Candida albicans Aspartokinase (HOM3) [A0A1D8PMB8]

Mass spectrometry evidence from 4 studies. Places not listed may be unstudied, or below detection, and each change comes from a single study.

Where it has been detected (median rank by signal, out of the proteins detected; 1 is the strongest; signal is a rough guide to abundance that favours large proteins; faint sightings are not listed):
* cultured cells  rank 1000 of 3600 (3 studies, 980 to 1300)
* bone marrow-derived macrophages (Mus musculus with Candida albicans)  rank 2800 of 9300 (1 study)

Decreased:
* Spider medium vs YNB minimal medium — Candida albicans SC5314 cells — 3.1× (n=4)
* gid5 deletion vs wild type — Candida albicans cells — 1.6× (n=3)
* gid4 deletion vs wild type, before copper stress — Candida albicans cells — 1.5× (n=3)
* gid4 deletion vs wild type, 15 min copper stress — Candida albicans cells — 1.5× (n=3)